RPS17 (40S ribosomal protein S17), Canis lupus

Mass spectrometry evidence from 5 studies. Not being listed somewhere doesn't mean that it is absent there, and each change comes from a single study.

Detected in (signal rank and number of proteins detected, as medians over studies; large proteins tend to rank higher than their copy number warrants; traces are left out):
- MDCK cells | #170 of 740 (1 study)
- endothelial colony-forming cells | #580 of 7200 (1 study)
- MDCK cells (Canis lupus familiaris with Influenza A virus) | #280 of 1300 (1 study)
- SI-6 cells (Canis lupus familiaris with Influenza A virus) | #290 of 1300 (1 study)

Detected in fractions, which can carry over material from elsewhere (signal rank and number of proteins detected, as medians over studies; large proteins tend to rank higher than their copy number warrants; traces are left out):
- jejunum, mucus | #490 of 3500 (1 study)
- cecum, mucus | #520 of 2700 (1 study)
- ileum, mucus | #610 of 3100 (1 study)
- duodenum, mucus | #670 of 3300 (1 study)
- distal colon, mucus | #870 of 3600 (1 study)

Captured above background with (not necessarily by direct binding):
- streptavidin pull-downs of APEX2 proximity-labelled proteins from MDCK-II cells | Pals1-APEX2-EGFP (0 min) vs NES-APEX2 control | 4× (n=4)